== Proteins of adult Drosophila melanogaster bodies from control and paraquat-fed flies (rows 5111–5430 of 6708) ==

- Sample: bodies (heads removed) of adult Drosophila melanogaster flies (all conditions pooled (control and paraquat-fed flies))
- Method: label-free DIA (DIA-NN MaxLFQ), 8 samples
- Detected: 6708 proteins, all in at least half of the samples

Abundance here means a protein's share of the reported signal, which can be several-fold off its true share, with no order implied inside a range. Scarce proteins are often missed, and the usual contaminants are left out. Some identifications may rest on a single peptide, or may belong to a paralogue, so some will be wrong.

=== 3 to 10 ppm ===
- 15878 (AT18493p)
- AANATL2 (Arylalkylamine N-acetyltransferase-like 2)
- abitram (Protein Abitram)
- Abl (Tyrosine-protein kinase Abl)
- abs (ATP-dependent RNA helicase abstrakt)
- Acsx5 (RE54693p)
- Adgf-C (Adenosine deaminase)
- AkhR (Adipokinetic hormone receptor, isoform C)
- Alg3 (Dolichyl-P-Man:Man5GlcNAc2-PP-dolichol alpha-1,3-mannosyltransferase Alg3)
- AlkB (AlkB, isoform A)
- Alp6 (Alkaline phosphatase)
- alpha-Est9 (Carboxylic ester hydrolase)
- anon-SAGE:Wang-045 (Uncharacterized protein)
- anon-WO0118547.91 (SD04973p)
- anon-WO0140519.251 (FI09604p)
- Arl2 (ADP-ribosylation factor-like protein 2)
- Arl5 (ADP-ribosylation factor-like 5)
- Arp53D (Actin-like protein 53D)
- Art7 (Protein arginine N-methyltransferase 7)
- Asator (Tau-tubulin kinase homolog Asator)
- Atg1 (Non-specific serine/threonine protein kinase)
- Atg13 (Autophagy-related protein 13 homolog)
- Atg6 (Beclin-1-like protein)
- atms (RNA polymerase II-associated factor 1 homolog)
- BcDNA:AT12780 (AT12780p)
- BcDNA:AT13539 (AT13539p)
- BcDNA:AT26906 (MICOS complex subunit MIC13)
- BcDNA:GH08773 (FI07620p)
- BcDNA:SD01241 (FI14214p)
- BP1079 (GEO11132p1)
- Brat1 (Integrator complex assembly factor Brat1)
- car (Vacuolar protein sorting-associated protein 33A)
- CG10958 (Dynein regulatory complex protein 1 homolog)
- CG12211 (LD31543p)
- CG12822-PA (Uncharacterized protein, isoform A)
- CG15099 (Protein DOP1 homolog)
- CG15123 (DUF4817 domain-containing protein)
- CG15407 (MFS domain-containing protein)
- CG1542 (Probable rRNA-processing protein EBP2 homolog)
- CG1672 (Phosphatidylcholine 2-acylhydrolase)
- CG2614 (eEF1A lysine and N-terminal methyltransferase homolog)
- CG31530-RA (MIP13952p)
- CG32689 (Uncharacterized protein, isoform H)
- CG34256-RA (MIP11307p)
- cg3927 (KH domain-containing protein)
- CG4098-PA (Nudix hydrolase domain-containing protein)
- CG4622 (Zinc finger CCHC domain-containing protein 8 homolog)
- CG5240 (Peptidase S1 domain-containing protein)
- CG5316 (Aprataxin-like protein)
- CG5543 (Gastrulation defective protein 1 homolog)
- CG5741 (Uncharacterized protein, isoform G)
- CG6693 (J domain-containing protein CG6693)
- CG6982 (Uncharacterized protein, isoform D)
- CG6994 (ATP-dependent RNA helicase)
- CG7096 (GH08336p)
- CG8005 (Probable deoxyhypusine synthase)
- CG8135 (LMBR1 domain-containing protein 2 homolog)
- CG9803 (Uncharacterized protein, isoform B)
- CheA7a (Chemosensory protein A 7a)
- CheB42a (Chemosensory protein B 42a)
- chico (Insulin receptor substrate 1)
- cocoon (TAR DNA-binding protein 43)
- Cpr49Ac (Cuticular protein 49Ac, isoform C)
- Cpsf5 (Cleavage and polyadenylation specificity factor subunit 5)
- Cpsf73 (Cleavage and polyadenylation specificity factor 73)
- CSN8 (COP9 signalosome complex subunit 8)
- csw (Tyrosine-protein phosphatase corkscrew)
- CT15890 (Uncharacterized protein, isoform B)
- Ctr9 (Ctr9, isoform A)
- DCX-EMAP (Echinoderm microtubule-associated protein-like CG42247)
- Dgp-1 (Dgp-1, isoform A)
- dgt1 (KAT8 regulatory NSL complex subunit 2)
- Diap1 (Death-associated inhibitor of apoptosis 1)
- dind (Diamond)
- Dmel\CG10211 (LD42267p)
- Dmel\CG10375 (LD07883p)
- Dmel\CG10433 (RE36793p)
- Dmel\CG10465 (RE57120p)
- Dmel\CG10694 (UV excision repair protein RAD23)
- Dmel\CG10898 (LD28119p)
- Dmel\CG12035 (FI21946p1)
- Dmel\CG12069 (UT01108p)
- Dmel\CG13280 (Trans-1,2-dihydrobenzene-1,2-diol dehydrogenase)
- Dmel\CG1407 (Palmitoyltransferase)
- Dmel\CG14277 (Uncharacterized protein, isoform A)
- Dmel\CG14450 (RE67859p)
- Dmel\CG14606 (Uncharacterized protein, isoform C)
- Dmel\CG14883 (FI21838p1)
- Dmel\CG15124 (IP07030p)
- Dmel\CG15136 (IP06931p)
- Dmel\CG1638 (HotDog ACOT-type domain-containing protein)
- Dmel\CG1671 (LD47550p)
- Dmel\CG16717 (Metallophos domain-containing protein)
- Dmel\CG17030 (Ubiquitin-conjugating enzyme E2-18 kDa)
- Dmel\CG17168 (RE68879p)
- Dmel\CG17917 (Uncharacterized protein)
- Dmel\CG17996 (COX assembly mitochondrial protein)
- Dmel\CG18128 (Inosine-guanosine phosphorylase)
- Dmel\CG18178 (GH03795p)
- Dmel\CG18233 (Procollagen-proline 4-dioxygenase)
- Dmel\CG1835 (GEO08968p1)
- Dmel\CG1847 (Uncharacterized protein, isoform D)
- Dmel\CG18549 (UNC93-like protein MFSD11)
- Dmel\CG1971 (LD03819p)
- Dmel\CG2258 (LD35927p)
- Dmel\CG2608 (LD19544p)
- Dmel\CG2924 (LD28546p)
- Dmel\CG30048 (Uncharacterized protein, isoform C)
- Dmel\CG30094 (RE31204p)
- Dmel\CG30495 (NADP-retinol dehydrogenase)
- Dmel\CG31231 (DUF4201 domain-containing protein)
- Dmel\CG31635 (Uncharacterized protein, isoform C)
- Dmel\CG31637 (LD35051p)
- Dmel\CG31693 (Uncharacterized protein, isoform A)
- Dmel\CG3198 (RH42690p)
- Dmel\CG3308 (Deoxyribonuclease TATDN1)
- Dmel\CG3652 (Protein YIPF)
- Dmel\CG3704 (GPN-loop GTPase)
- Dmel\CG3746 (GEO07911p1)
- Dmel\CG3942 (FI16509p1)
- Dmel\CG4230 (Uncharacterized protein, isoform C)
- Dmel\CG42353 (GH03748p1)
- Dmel\CG42496 (LD37882p1)
- Dmel\CG42497 (GEO02620p1)
- Dmel\CG42788 (Uncharacterized protein, isoform B)
- Dmel\CG4301 (Phospholipid-transporting ATPase)
- Dmel\CG43050 (MIP05874p)
- Dmel\CG43322 (J domain-containing protein)
- Dmel\CG43396 (Uncharacterized protein)
- Dmel\CG44014 (Uncharacterized protein)
- Dmel\CG45546 (TIL domain-containing protein)
- Dmel\CG4853 (FI05912p)
- Dmel\CG5500 (RE49565p)
- Dmel\CG5541 (RE23381p)
- Dmel\CG5726 (RE28271p)
- Dmel\CG5938 (Uncharacterized protein, isoform A)
- Dmel\CG6769 (LD10434p)
- Dmel\CG7025 (Peptidase_M14 domain-containing protein)
- Dmel\CG7130 (GEO11142p1)
- Dmel\CG7133 (DnaJ homolog subfamily B member 9)
- Dmel\CG7295 (Uncharacterized protein, isoform A)
- Dmel\CG7536 (LD30826p)
- Dmel\CG7550 (IP10160p)
- Dmel\CG7560 (Methylenetetrahydrofolate reductase (NAD(P)H))
- Dmel\CG7685 (RE55916p)
- Dmel\CG7800 (FI02011p)
- Dmel\CG8441 (LD38910p)
- Dmel\CG8738 (Peptidase S1 domain-containing protein)
- Dmel\CG9452 (IP12781p)
- Dmel\CG9578 (TIP41-like protein)
- Dmel\CG9631 (BcDNA.GH08420)
- Dmel\CG9664 (Uncharacterized protein, isoform A)
- Dmel\CG9686 (GEO08445p1)
- Dmel\CG9752 (Queuosine salvage protein)
- DmRH27 (RNA helicase)
- DS00929.7 (Fibrinogen C-terminal domain-containing protein)
- dUTPase (Deoxyuridine 5'-triphosphate nucleotidohydrolase)
- E(bx) (Nucleosome-remodeling factor subunit NURF301)
- ea (Serine protease ea)
- eIF4E7 (eIF-4F 25 kDa subunit)
- ema (Protein CLEC16A homolog)
- enok (Histone acetyltransferase)
- fab1 (Putative 1-phosphatidylinositol 3-phosphate 5-kinase)
- fand (Pre-mRNA-splicing factor syf1 homolog)
- Fgop2 (FGFR1 oncogene partner 2 homolog)
- Fire-like (ascorbate ferrireductase (transmembrane))
- FucTB (Alpha-(1,3)-fucosyltransferase B)
- Gdap1 (Gdap1, isoform A)
- gh18008 (GH06388p)
- GILT3 (GILT-like protein 3)
- Git (ARF GTPase-activating protein Git)
- glob2 (Globin 2)
- Had2 (Beta hydroxy acid dehydrogenase 2)
- heix (UbiA prenyltransferase domain-containing protein 1 homolog)
- Hlc (RNA helicase)
- HmgD (High mobility group protein D)
- hppy (Happyhour, isoform A)
- hrg (Polynucleotide adenylyltransferase)
- Hsl (Hormone-sensitive lipase, isoform A)
- Hsp70Ba/Hsp70Bc/Hsp70Bb/… (Major heat shock 70 kDa protein Ba)
- hyx (Hyrax)
- i207 (FI20216p1)
- IntS11 (Integrator complex subunit 11)
- Iqsec (FI21420p1)
- JTBR (DJTB-like protein)
- kappaB-Ras (NF-kappa-B inhibitor-interacting Ras-like protein)
- kek5 (Kekkon 5, isoform A)
- l(2)05287 (FI12406p)
- l(2)09851 (Lethal (2) 09851, isoform A)
- l(3)07882 (Nucleolar protein 14 homolog)
- l(3)72Dr (Folate gamma-glutamyl hydrolase)
- lace (serine C-palmitoyltransferase)
- Lcp65Ag1/Lcp65Ag2 (Larval cuticle protein 65Ag1)
- Liprin-alpha (Liprin-alpha, isoform E)
- Listericin (FI09243p)
- Lk6 (non-specific serine/threonine protein kinase)
- LRR (Leucine-rich repeat, isoform F)
- LSm1 (U6 snRNA-associated Sm-like protein LSm1)
- LTV1 (Protein LTV1 homolog)
- Mad1 (FI09619p)
- Mal-B1 (Maltase B1)
- MAN1 (Inner nuclear membrane protein Man1)
- Mau2 (MAU2 chromatid cohesion factor homolog)
- mbt (Serine/threonine-protein kinase PAK mbt)
- Med (Mothers against decapentaplegic homolog)
- Membrin (Probable Golgi SNAP receptor complex member 2)
- MESR3 (Misexpression suppressor of ras 3, isoform B)
- MESR6 (Misexpression suppressor of ras 6, isoform B)
- Mical ([F-actin]-monooxygenase Mical)
- mip130 (LD07342p)
- mnb (Serine/threonine-protein kinase minibrain)
- Mon1 (Vacuolar fusion protein MON1 homolog)
- Mrm2 (rRNA methyltransferase 2, mitochondrial)
- mRpL55 (Large ribosomal subunit protein mL55)
- Mterf4 (RE18748p)
- mTerf5 (Transcription termination factor 5, mitochondrial)
- mtTFB2 (Dimethyladenosine transferase 2, mitochondrial)
- Myd88 (LD20892p)
- Myt1 (Membrane-associated tyrosine- and threonine-specific cdc2-inhibitory kinase)
- Nasp (Nuclear autoantigenic sperm protein homolog)
- Naus (CTTNBP2 N-terminal-like protein)
- Nelf-A (Negative elongation factor A)
- Nepl11 (GH23891p)
- Nepl14 (GH14155p)
- Nepl4 (Neprilysin-like 4)
- NEST:bs36c04 (polynucleotide adenylyltransferase)
- Neto (Neuropilin and tolloid-like, isoform B)
- Nha2 (Na[+]/H[+] hydrogen antiporter 2, isoform B)
- NimB4 (GH23407p)
- Nipped-B (Nipped-B protein)
- Nle (Protein Notchless)
- NM_140022.1 (HECT-type E3 ubiquitin transferase)
- nonA-l (Protein no-on-transient A)
- Npc1b (NPC intracellular cholesterol transporter 1 homolog 1b)
- Nprl2 (GATOR complex protein NPRL2)
- Nrx-1 (Neurexin 1, isoform F)
- Ntmt (Alpha N-terminal protein methyltransferase 1)
- nuf (Nuclear fallout, isoform J)
- Nup35 (Nucleoporin Nup35)
- Orai (Calcium release-activated calcium channel protein 1)
- ORE-8 (GH20226p)
- Ork1 (Open rectifier potassium channel protein 1)
- p38c (Putative mitogen-activated protein kinase 14C)
- Pal2 (Peptidyl-alpha-hydroxyglycine alpha-amidating lyase 2)
- Patronin (Patronin)
- pcm (5'-3' exoribonuclease 1)
- Pdss2 (Decaprenyl diphosphate synthase subunit 2, isoform A)
- Pex23 (Tectonin beta-propeller repeat-containing protein)
- Pgant1 (Polypeptide N-acetylgalactosaminyltransferase 1)
- Pi3K59F (Phosphatidylinositol 3-kinase catalytic subunit type 3)
- Pkd2 (MIP30126p)
- Pli (Protein pellino)
- Polr1G (GM15303p)
- Polr2M (DNA-directed RNA polymerase II subunit GRINL1A)
- ProRS-m (Prolyl-tRNA synthetase)
- Ptp10D (Tyrosine-protein phosphatase 10D)
- Pus1 (Pseudouridine synthase 1, isoform B)
- Pus10 (Putative tRNA pseudouridine synthase Pus10)
- QC (Glutaminyl-peptide cyclotransferase)
- qkr54B (Quaking related 54B, isoform E)
- qvr (UPAR/Ly6 domain-containing protein qvr)
- RabX6 (RabX6, isoform B)
- Rcd5 (GH01794p)
- Rdl (Gamma-aminobutyric acid receptor subunit beta)
- Recs1 (IP10175p)
- red (LD22649p)
- Ric (RIC (Ras which interacts with Calmodulin))
- rnh1 (Ribonuclease H1)
- Rrp42 (Ribosomal RNA-processing protein 42)
- Rrp45 (Exosome complex component RRP45)
- Rs1 (RNA helicase)
- rswl (Mitochondrial ribonuclease P protein 1 homolog)
- sdk (Protein sidekick)
- Secp43 (tRNA selenocysteine 1-associated protein 1)
- Set1 (Histone-lysine N-methyltransferase SETD1)
- side-VIII (Sidestep VIII, isoform B)
- Sk2 (sphingosine kinase)
- Smu1 (WD40 repeat-containing protein SMU1)
- Snr1 (GH08712p)
- snz (FI21262p1)
- spas (Spastin)
- Spt-I (Serine palmitoyltransferase 1)
- spz3 (Protein spaetzle 3)
- Srrm1 (Serine/arginine repetitive matrix protein 1)
- Ssl (Suppressor-of-stellate-like protein)
- ssp7 (GEO09608p1)
- su(Hw) (Zinc finger protein su(Hw))
- sud1 (Prolyl 3-hydroxylase sudestada1)
- Surf6 (Surfeit locus protein 6 homolog)
- Swip-1 (EF-hand domain-containing protein D2 homolog)
- sxe2 (GH15759p)
- Sym (Symplekin)
- tai (Taiman, isoform G)
- Tbh (Tyramine beta-hydroxylase)
- Tbp (TATA-box-binding protein)
- Tdc2 (MIP05841p)
- Tengl1 (MIP05340p)
- Tes (Testin)
- tex (FI07663p)
- thoc5 (THO complex subunit 5)
- tkv (Receptor protein serine/threonine kinase)
- TMPK (Thymidylate kinase)
- Ubc2 (Ubiquitin-conjugating enzyme E2-24 kDa)
- Ugt36F1 (UDP-glucuronosyltransferase)
- unc-104 (Kinesin-like protein unc-104)
- Usp8 (Ubiquitin carboxyl-terminal hydrolase)
- Vago (Protein Vago)
- Vajk1 (RH73259p)
- VhaAC39-2 (Probable V-type proton ATPase subunit d 2)
- Vostok (LD26477p)
- Vps15 (Vacuolar protein sorting 15, isoform A)
- Vps51 (Vacuolar protein sorting-associated protein 51 homolog)
- wap (DDB1- and CUL4-associated factor 7)
- Wdr92 (IP21091p)
- wrm2 (Wurmchen 2, isoform A)
- Wwox (WW domain-containing oxidoreductase)
- XNP (Transcriptional regulator ATRX homolog)
- Zcchc7 (Zinc finger CCHC-type containing 7)
- Zdhhc8 (Zinc finger DHHC-type containing 8, isoform E)
- Ziz (Zizimin, isoform K)